# Homo sapiens CYBB, NADPH oxidase 2

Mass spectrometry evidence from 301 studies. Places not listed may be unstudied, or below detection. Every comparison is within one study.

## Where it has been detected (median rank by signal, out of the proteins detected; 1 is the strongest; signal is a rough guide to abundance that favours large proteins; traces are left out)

- circulating osteoprogenitor cells [no. 60 of 2900 (1 study)]
- monocytes (Homo sapiens with Zika virus) [no. 81 of 2800 (1 study)]
- white blood cells [no. 72 of 2100 (2 studies, 68 to 77)]
- blood neutrophils [no. 110 of 3500 (10 studies, middle half 90 to 130)]
- iPSC-derived microglia [no. 180 of 4800 (4 studies, 160 to 270)]
- peripheral blood AML blasts [no. 250 of 5500 (1 study)]
- neutrophils [no. 180 of 2900 (5 studies, 81 to 470)]
- monocyte-derived macrophages [no. 210 of 3900 (10 studies, middle half 170 to 340)]
- pleura [no. 270 of 5500 (1 study)]
- monocytes [no. 200 of 2900 (4 studies, 90 to 380)]
- microglia [no. 320 of 7200 (1 study)]
- vertebra bone marrow [no. 290 of 5400 (1 study)]
- intermediate monocytes [no. 270 of 4100 (1 study)]
- pelvis bone marrow [no. 320 of 5500 (1 study)]
- low-density neutrophils [no. 250 of 3200 (1 study)]
- iPSC-derived macrophages [no. 320 of 4500 (4 studies, 170 to 400)]
- leukocytes [no. 160 of 880 (1 study)]
- macrophages [no. 390 of 3600 (2 studies, 380 to 400)]
- peripheral blood leukemia cells [no. 540 of 5600 (3 studies, 220 to 1400)]
- bone marrow [no. 440 of 3800 (2 studies, 300 to 590)]
- CD34+ hematopoietic stem/progenitor cells [no. 690 of 7000 (1 study)]
- gingival crevicular fluid (Homo sapiens with microbial community) [no. 420 of 2500 (1 study)]
- intervertebral disc (Homo sapiens with Mycobacterium tuberculosis) [no. 330 of 1400 (1 study)]
- wound fluid [no. 260 of 750 (1 study)]
- feces (microbial community with Homo sapiens) [no. 400 of 1600 (1 study)]
- metastatic pancreatic ductal adenocarcinoma tumor [no. 840 of 7000 (1 study)]
- saliva (microbial community with Homo sapiens) [no. 340 of 1100 (1 study)]
- SIG-M5 cells [no. 780 of 5800 (1 study)]
- pelvis [no. 770 of 5400 (1 study)]
- sonicate fluid [no. 550 of 2700 (1 study)]
- OCI-AML3 cells [no. 710 of 4300 (3 studies, 630 to 980)]
- synovial membrane [no. 910 of 7000 (1 study)]
- bronchoalveolar lavage fluid [no. 480 of 1900 (4 studies, 120 to 1100)]
- peripheral blood mononuclear cells [no. 860 of 5900 (5 studies, 560 to 3200)]
- pancreatic tumor [no. 1000 of 8200 (2 studies, 460 to 1600)]
- THP-1 macrophages [no. 850 of 5500 (6 studies, 350 to 3000)]
- monocyte-derived mature dendritic cells [no. 720 of 3900 (1 study)]
- red blood cells [no. 270 of 520 (2 studies, 250 to 280)]
- monocyte-derived mature dendritic cells (Homo sapiens with Human alphaherpesvirus 2) [no. 740 of 3900 (1 study)]
- monocyte-derived mature dendritic cells (Homo sapiens with Human alphaherpesvirus 1) [no. 750 of 3900 (1 study)]
- PL-21 cells [no. 920 of 5700 (1 study)]
- spleen [no. 690 of 3200 (1 study)]
- uterine fluid [no. 600 of 2400 (1 study)]
- vertebra [no. 930 of 5700 (1 study)]
- mature monocyte-derived dendritic cells (Homo sapiens with human herpesvirus 1) [no. 780 of 3800 (1 study)]
- meninges [no. 710 of 3100 (1 study)]
- liver metastasis [no. 1100 of 7000 (1 study)]
- drain fluid [no. 500 of 1500 (1 study)]
- AML blasts [no. 1000 of 5800 (2 studies, 280 to 1700)]
- skull bone marrow [no. 890 of 4300 (1 study)]
- mature monocyte-derived dendritic cells (Homo sapiens with human herpesvirus 2) [no. 840 of 3800 (1 study)]
- mature monocyte-derived dendritic cells [no. 840 of 3800 (1 study)]
- blood [no. 810 of 3400 (1 study)]
- surgical drain fluid [no. 580 of 1700 (1 study)]
- head and neck squamous cell carcinoma tumor [no. 1300 of 9200 (1 study)]
- thrombus [no. 590 of 1800 (2 studies, 370 to 820)]
- cerebral thrombus [no. 330 of 530 (1 study)]
- OCI-AML2 cells [no. 1000 of 5200 (2 studies, 1000 to 1100)]
- AML cells [no. 1200 of 6300 (2 studies, 430 to 1900)]
- tonsil [no. 1000 of 5000 (1 study)]
- naive B cells [no. 860 of 3300 (2 studies, 510 to 1200)]
- skull [no. 980 of 4200 (2 studies, 900 to 1100)]
- proximal colon [no. 620 of 1600 (1 study)]
- gingival crevicular fluid [no. 470 of 880 (1 study)]
- distal colon [no. 620 of 1600 (1 study)]
- craniopharyngioma [no. 960 of 3600 (1 study)]
- adrenal medulla [no. 800 of 2400 (1 study)]
- bile duct [no. 1100 of 4600 (1 study)]
- NB4 cells [no. 1100 of 4900 (2 studies, 140 to 2200)]
- acute myeloid leukemia cells [no. 1100 of 4300 (1 study)]
- lung alveoli [no. 690 of 1700 (1 study)]
- olfactory mucosa [no. 980 of 3300 (1 study)]
- AMO-1 cells [no. 1200 of 5300 (1 study)]
- Mono-Mac-6 cells [no. 1300 of 6000 (1 study)]
- Burkitt lymphoma tumor [no. 1200 of 4900 (1 study)]
- pancreatic stroma [no. 780 of 2000 (1 study)]
- dental plaque (microbial community with Homo sapiens) [no. 870 of 2500 (1 study)]
- mural thrombus [no. 760 of 1700 (1 study)]
- lung tumor [no. 1300 of 4700 (5 studies, 880 to 2600)]
- saliva [no. 530 of 810 (4 studies, 480 to 580)]
- PLB-985 cells [no. 1500 of 5900 (1 study)]
- nasal secretions [no. 720 of 1400 (1 study)]
- EOL-1 cells [no. 1500 of 5900 (1 study)]
- urinary bladder [no. 780 of 1600 (1 study)]
- thoracic aorta [no. 1600 of 6800 (1 study)]
- colorectal tumor [no. 1300 of 4000 (5 studies, 980 to 2200)]
- bone marrow plasma cells [no. 1400 of 4900 (2 studies, 550 to 2300)]
- adrenal gland [no. 1600 of 6300 (3 studies, 1400 to 4700)]
- MUTZ-3 cells [no. 1300 of 4200 (1 study)]
- glioblastoma [no. 1400 of 4300 (2 studies, 530 to 2200)]
- metastatic tumor [no. 970 of 2100 (1 study)]
- ovarian tumor [no. 1800 of 7300 (3 studies, 1500 to 2300)]
- RPMI-8226 cells [no. 1700 of 6200 (2 studies, 1500 to 1900)]
- terminal ileum [no. 860 of 1500 (1 study)]
- lung [no. 1200 of 3100 (9 studies, middle half 720 to 1500)]
- carotid atherosclerotic plaque [no. 1500 of 4400 (1 study)]
- B cells [no. 1200 of 2900 (3 studies, 440 to 1300)]
- SKM-1 cells [no. 1700 of 6000 (1 study)]
- sperm [no. 1900 of 6800 (2 studies, 1300 to 2500)]
- occipital artery [no. 1500 of 4200 (1 study)]
- liver [no. 1600 of 4800 (17 studies, middle half 1500 to 1700)]
- bone marrow leukemic blasts [no. 1100 of 2200 (1 study)]
- THP-1 cells [no. 1600 of 4400 (7 studies, 940 to 3600)]
- aortic valve [no. 1500 of 3800 (1 study)]
- visceral adipose tissue [no. 1300 of 2500 (1 study)]
- placental villi [no. 1400 of 3200 (1 study)]
- kidney [no. 1800 of 4600 (2 studies, 130 to 3400)]
- ascending colon [no. 1300 of 2300 (1 study)]
- colon [no. 1800 of 4400 (6 studies, 590 to 2800)]
- oral squamous cell carcinoma [no. 1800 of 4600 (1 study)]
- JeKo-1 cells [no. 2000 of 5500 (1 study)]
- gastric tumor tissue immune cells [no. 1100 of 1600 (1 study)]
- subcutaneous adipose tissue [no. 1900 of 4800 (2 studies, 1300 to 2500)]
- iris [no. 1500 of 2800 (1 study)]
- tear fluid [no. 1600 of 3200 (2 studies, 950 to 2200)]
- HL-60 cells [no. 1500 of 2800 (2 studies, 1200 to 1800)]
- tumor-associated macrophages [no. 1900 of 4700 (2 studies, 490 to 3300)]
- urine [no. 1400 of 2300 (1 study)]
- hepatic stellate cells [no. 2300 of 6400 (1 study)]
- muscle-tendon tissue [no. 1600 of 3000 (1 study)]
- skin [no. 1700 of 3600 (6 studies, 1100 to 2200)]
- decidua [no. 1300 of 1900 (1 study)]
- THP-1 cells (Homo sapiens with Mycobacterium marinum) [no. 1600 of 3100 (1 study)]
- synovial fibroblasts [no. 1400 of 2200 (1 study)]
- mobilized peripheral blood CD34+ cells [no. 2700 of 8300 (1 study)]
- colon submucosa/wall [no. 1600 of 3000 (1 study)]
- colon mucosa [no. 1800 of 3700 (4 studies, 1700 to 2400)]
- high-grade glioma [no. 2000 of 4600 (1 study)]
- esophagus [no. 2300 of 5900 (2 studies, 740 to 3900)]
- melanoma [no. 2400 of 6100 (2 studies, 1500 to 3300)]
- ovarian carcinoma [no. 2000 of 4400 (1 study)]
- placental villi (Homo sapiens with Zika virus) [no. 1800 of 3200 (1 study)]
- temporal artery [no. 2000 of 4200 (1 study)]
- carotid artery [no. 1400 of 2200 (1 study)]
- THP-1 macrophages (Homo sapiens with Vaccinia virus) [no. 2600 of 7200 (1 study)]
- olfactory bulb [no. 1800 of 3300 (1 study)]
- melanoma tumor [no. 1600 of 2700 (1 study)]
- CD4+CCR6+ T cells [no. 2200 of 5000 (1 study)]
- glioblastoma tumor [no. 1800 of 3100 (1 study)]
- MM6 cells [no. 2500 of 5900 (1 study)]
- fibroblastic foci [no. 1700 of 2700 (1 study)]
- exocrine pancreas parenchyma [no. 1600 of 2500 (1 study)]
- breast [no. 2600 of 6600 (2 studies, 2500 to 2800)]
- mitral valve [no. 1800 of 3000 (1 study)]
- umbilical cord blood [no. 1500 of 2200 (1 study)]
- white matter [no. 2400 of 5200 (2 studies, 1500 to 3300)]
- ileum [no. 2000 of 3500 (1 study)]
- U1 cells (Homo sapiens with Human immunodeficiency virus 1) [no. 2800 of 6400 (1 study)]
- T cells [no. 2400 of 4000 (1 study)]
- thyroid gland [no. 2400 of 4100 (2 studies, 2400 to 2500)]
- paraganglioma [no. 2300 of 3500 (1 study)]
- brain [no. 2900 of 5100 (1 study)]
- tumor [no. 3300 of 6200 (1 study)]
- jejunal mucosa [no. 3400 of 6400 (1 study)]
- brainstem [no. 2700 of 4000 (1 study)]
- nasal mucosa [no. 2700 of 4000 (1 study)]
- breast tumor [no. 2900 of 4900 (3 studies, 1400 to 3400)]
- exocrine pancreas [no. 3500 of 6700 (1 study)]
- U937 cells [no. 3000 of 4900 (1 study)]
- right atrium [no. 3100 of 5200 (2 studies, 2800 to 3400)]
- left atrium [no. 3100 of 5300 (1 study)]
- colorectal adenoma [no. 3400 of 6300 (2 studies, 2700 to 4100)]
- myocardium [no. 3400 of 6000 (1 study)]
- cerebral cortex [no. 3400 of 5600 (3 studies, 2700 to 3700)]
- dentate gyrus [no. 3300 of 4900 (1 study)]
- interventricular septum [no. 3500 of 5400 (1 study)]
- medulloblastoma [no. 4200 of 7700 (2 studies, 3500 to 4900)]
- leukemic stem/progenitor cells [no. 4400 of 7800 (1 study)]
- left ventricle [no. 3900 of 6200 (3 studies, 3500 to 4700)]
- MOLM-13 cells [no. 4400 of 7600 (2 studies, 3500 to 5200)]
- kidney tubulointerstitium [no. 4200 of 6800 (1 study)]
- kidney cortex [no. 4100 of 6200 (1 study)]
- choroid plexus organoids [no. 4200 of 6300 (1 study)]
- jejunal enterocytes [no. 4200 of 6200 (1 study)]
- medulloblastoma tumor [no. 4900 of 8300 (1 study)]
- transplanted colon organoids [no. 4500 of 6700 (1 study)]
- OCI-Ly1 cells [no. 4900 of 7900 (1 study)]
- prefrontal cortex [no. 5700 of 8500 (1 study)]
- Merkel cell carcinoma xenograft tumor (Homo sapiens with Mus musculus) [no. 6800 of 11000 (1 study)]

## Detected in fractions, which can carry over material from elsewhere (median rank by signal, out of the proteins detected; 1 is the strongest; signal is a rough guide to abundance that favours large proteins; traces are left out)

- RPMI 8226 cells, cell surface [no. 12 of 2900 (2 studies, 12 to 13)]
- monocyte-derived macrophages, cell surface [no. 8 of 890 (1 study)]
- B cells, cell surface [no. 6 of 380 (1 study)]
- plasma cells, cell surface [no. 26 of 3500 (1 study)]
- B cells, cell surface (Homo sapiens with Human gammaherpesvirus 4) [no. 19 of 410 (1 study)]
- myeloma cell lines, cell surface [no. 33 of 850 (1 study)]
- EBV B lymphoblastoid cells, cell surface [no. 61 of 2700 (1 study)]
- monocytes, cell surface [no. 27 of 500 (1 study)]
- CD14+ monocytes, cell surface [no. 41 of 500 (1 study)]
- THP-1 cells, cell surface [no. 91 of 540 (1 study)]
- PLB-985 cells, extracellular vesicles [no. 160 of 1500 (1 study)]
- PLB-985 cells, extracellular vesicles (Homo sapiens with Aspergillus fumigatus) [no. 180 of 1500 (1 study)]
- saliva, extracellular vesicles [no. 140 of 900 (2 studies, 91 to 190)]
- CD138+ myeloma plasma cells, cell surface [no. 110 of 510 (1 study)]
- appendix, lysosome-enriched fraction [no. 240 of 2100 (1 study)]
- P493-6 cells, membranes [no. 290 of 2700 (1 study)]
- wound fluid, peptide fraction (<30 kDa filtrate) [no. 170 of 840 (1 study)]
- bone marrow, extracellular vesicles [no. 200 of 950 (1 study)]
- monocyte-derived macrophages, culture medium [no. 210 of 930 (1 study)]
- lung, extracellular vesicles [no. 300 of 1800 (1 study)]
- REH cells, cell surface [no. 340 of 2300 (1 study)]
- ascites, extracellular vesicles [no. 290 of 1500 (1 study)]
- AMO-1 cells, cell surface [no. 450 of 3400 (1 study)]
- HL-60 cells, SMA-resistant membranes [no. 310 of 1400 (1 study)]
- metastatic melanoma tissue, extracellular vesicles [no. 780 of 6000 (1 study)]
- white matter, extracellular vesicles [no. 730 of 3500 (1 study)]
- liver, microsomes [no. 870 of 3800 (1 study)]
- lung, soluble fraction [no. 680 of 2300 (1 study)]
- TOM-1 cells, cell surface [no. 690 of 2300 (1 study)]
- neuroblastoma xenograft, plasma membrane [no. 1200 of 4300 (1 study)]
- cerebral cortex, microvessels [no. 1500 of 6100 (1 study)]
- spinal cord, synaptoneurosomes [no. 1600 of 5500 (1 study)]

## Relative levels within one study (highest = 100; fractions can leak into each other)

- EBV B lymphoblastoid cells cell surface 100, REH cells cell surface 16, TOM-1 cells cell surface 7, BV-173 cells cell surface 1, down to BEL-1 cells cell surface 1
- OCI-AML3 cells 100, MM1 cells 80, SIG-M5 cells 78, PL-21 cells 68, down to UT-7 cells 1
- 380 cells 100, COG-LL-394h cells 83, NALL-1 cells 80, COG-LL-356h cells 63, down to Jurkat cells 2
- stromal vascular fraction 100, white adipose tissue 15
- NOMO-1 cells 100, K562 cells 1

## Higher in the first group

- ulcerative colitis affected area vs control, in ascending colon biopsies from pediatric patients: 2.3-fold (n=30)
- IFNα2a vs untreated, in cell surface-enriched proteins from primary human CD14+ monocytes cultured overnight: 1.4-fold (n=5)
- primary colorectal cancer tumour vs normal colon tissue, in formalin-fixed paraffin-embedded tissue from colorectal cancer patients: 1.7-fold (n=16)
- inflamed Crohn's disease vs non-IBD control, in colon mucosa from surgical resections of humans: 2.3-fold (n=8)
- colorectal adenocarcinoma vs matched benign colonic mucosa, in colorectal adenocarcinoma tissue of colorectal cancer patients vs colonic mucosa of colorectal cancer patients: 1.8-fold (n=15)
- toxic epidermal necrolysis vs healthy skin, in pan-cytokeratin-positive keratinocytes laser-microdissected from FFPE skin biopsies of people: quantified only in TEN (n=5)
- cerebral amyloid angiopathy vs non-demented controls (Braak 0-3), in frontal cortex tissue homogenates from human donors: 1.7-fold (n=5)
- venetoclax-azacitidine resistant subline vs parental, in human HL-60 acute myeloid leukemia cells: 3-fold (n=4)
- ulcer edge vs paired non-involved tissue, in ileal biopsies from patients with Crohn's disease: 1.6-fold (n=8)
- aneurysm tissue without thrombus vs control aorta, in infrarenal abdominal aorta tissue from human adults: 10-fold (n=5)
- Crohn's disease vs healthy control, in intestinal biopsies (ileum or colon) from newly diagnosed, treatment-naive patients and healthy controls: 2-fold (n=67)
- severe alcohol-related hepatitis vs healthy liver, in RIPA-soluble protein fraction of human liver tissue: 1.7-fold (n=11)
- IFNα2a vs untreated, in cell surface-enriched proteins from primary human pan-monocytes cultured overnight: 1.7-fold (n=2)
- CAF-induced MDSC vs immature dendritic cells, in monocyte-derived myeloid cells from healthy human blood donors: 9.2-fold (n=3)
- ZNF217 knockout vs wild type, in human RC-K8 lymphoma cell clones: 9-fold (n=4)
- skin incision vs contralateral non-incised skin, in skin biopsies of human volunteers: 5.6-fold (n=21)
- 2 days after wounding vs 1 day after wounding, in full-thickness skin biopsies from leg wounds of healthy older adults: 3.7-fold (n=14)
- 7 days after wounding vs 1 day after wounding, in full-thickness skin biopsies from leg wounds of healthy older adults: 2.7-fold (n=14)
- periprosthetic joint infection vs non-infectious arthroplasty failure, in sonicate fluid from arthroplasty components removed at revision surgery from people: 3.2-fold (n=24)
- semantic dementia vs non-demented controls, in laser-microdissected grey matter of temporal cortex from human post-mortem brain: 1.6-fold (n=22)
- early-onset Alzheimer's disease vs age-matched cognitively unimpaired younger controls, in post-mortem middle temporal lobe grey matter from human donors: 1.6-fold (n=11)
- LPS (100 ng/ml, 24 h) vs untreated, in human THP-1 monocytic cells: 8.4-fold (n=3)
- Semliki Forest virus infection vs mock, in human THP-1 cells: 2.6-fold (n=4)
- MVA infection (12 h) vs mock-infected (12 h), in PMA-differentiated human THP-1 macrophages: 1.6-fold (n=2)
- MVA infection with cytosine arabinoside (12 h) vs mock-infected (12 h), in PMA-differentiated human THP-1 macrophages: 1.4-fold (n=2)
- PMA-differentiated M0 macrophages vs undifferentiated THP-1 monocytes, in PMA-differentiated human THP-1 macrophages vs human THP-1 cells: 12-fold (n=3)
- M1-like polarization (IFN-gamma + LPS) vs M0 macrophages, in PMA-differentiated human THP-1 macrophages: 1.6-fold (n=3)
- DON vs untreated, in human U1 promonocytic cells latently infected with HIV-1: 1.6-fold (n=3)
- DON plus prostratin vs untreated, in human U1 promonocytic cells latently infected with HIV-1: 1.4-fold (n=3)

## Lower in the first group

- TGS1 knockdown vs control shRNA, in human acute myeloid leukaemia cells: 1.9-fold (n=3)
- EBV infection (2 days) vs uninfected, in primary B cells isolated from human peripheral blood and cultured: 2.1-fold (n=3)
- EBV infection (4 days) vs uninfected, in primary B cells isolated from human peripheral blood and cultured: 3.6-fold (n=3)
- EBV infection (7 days) vs uninfected, in primary B cells isolated from human peripheral blood and cultured: 4.4-fold (n=3)
- EBV infection (14 days) vs uninfected, in primary B cells isolated from human peripheral blood and cultured: 5.1-fold (n=3)
- EBV infection (28 days) vs uninfected, in primary B cells isolated from human peripheral blood and cultured: 4.1-fold (n=3)
- chronic granulomatous disease vs healthy, in purified blood neutrophil granulocytes from humans: 100-fold (n=5)
- rosiglitazone vs solvent control, in adipocytes differentiated in culture from stromal vascular fraction cells of human subcutaneous adipose tissue: 2.4-fold (n=7)
- hepatocellular carcinoma tumor vs adjacent non-tumor tissue, in liver tissue from patients with hepatocellular carcinoma: 2.3-fold (n=124)
- M2 macrophages vs monocytes, in monocyte-derived myeloid cells from healthy human blood donors vs monocytes from healthy human blood donors: 3-fold (n=3)
- interleukin-4 (M2a polarisation) vs M-CSF-only control, in surface proteins of human monocyte-derived macrophages differentiated in culture from CD14+ blood monocytes: 4.3-fold (n=2)
- ALAS1 sgRNA vs scrambled sgRNA, 4 days after doxycycline, in human OCI-AML3 acute myeloid leukemia cells with doxycycline-induced sgRNA expression: 1.6-fold (n=4)
- ALAS1 sgRNA vs scrambled sgRNA, 6 days after doxycycline, in human OCI-AML3 acute myeloid leukemia cells with doxycycline-induced sgRNA expression: 2.2-fold (n=4)
- EZH2 inhibitor vs DMSO, in human OCI-Ly18 diffuse large B cell lymphoma cells: 2-fold (n=4)
- DOT1L inhibitor plus EZH2 inhibitor vs DMSO, in human OCI-Ly18 diffuse large B cell lymphoma cells: 1.8-fold (n=4)
- EZH2 inhibitor vs DMSO, in human OCI-Ly8 diffuse large B cell lymphoma cells: 1.7-fold (n=4)
- DOT1L inhibitor plus EZH2 inhibitor vs DMSO, in human OCI-Ly8 diffuse large B cell lymphoma cells: 1.7-fold (n=4)
- primary ciliary dyskinesia vs cystic fibrosis before therapy, in sputum of adults and adolescents: 2-fold (n=29)
- M2-like polarization (IL-4 + IL-13) vs M0 macrophages, in PMA-differentiated human THP-1 macrophages: 1.5-fold (n=3)

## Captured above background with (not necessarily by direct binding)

- galectin-9 IP vs isotype IgG IP, in anti-galectin-9 immunoprecipitates from human monocyte-derived dendritic cells vs anti-IgG isotype control immunoprecipitates from human monocyte-derived dendritic cells: 49-fold (n=3)

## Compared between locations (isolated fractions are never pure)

- adipocyte-fraction EVs vs stromal vascular fraction EVs, in Homo sapiens extracellular vesicles: 3.9-fold lower (n=11)
- primary adipocytes vs stromal vascular fraction, in Homo sapiens: 30-fold lower (n=7)
- density fraction 7 (mitochondria-enriched EVs) vs fraction 4 (endo-lysosomal-enriched EVs), in extracellular vesicles isolated by density gradient from postmortem brain tissue of individuals with Alzheimer's disease: 1.5-fold lower (n=8)
- immune-enriched vs tumor-enriched cellular neighborhood, in archival FFPE triple-negative breast cancer tissue, laser-microdissected cellular neighborhoods: 38-fold higher (n=4)
- isolated cerebral vessels vs bulk cortical tissue, in cortical brain tissue of healthy adult humans: 2.3-fold higher (n=4)
- fibroblastic focus vs adjacent alveoli, in Homo sapiens: 2.2-fold lower (n=6)
- low-density vs normal-density neutrophils, both from G-CSF-treated donors, in Homo sapiens: 2.6-fold lower (n=6)
- RS4;11 B-ALL cells vs EBV B lymphoblastoid cells, in Homo sapiens cell surface: quantified only in EBV B cells (n=3)
- whole adipose tissue vs stromal vascular fraction, in Homo sapiens: 6.1-fold lower (n=7)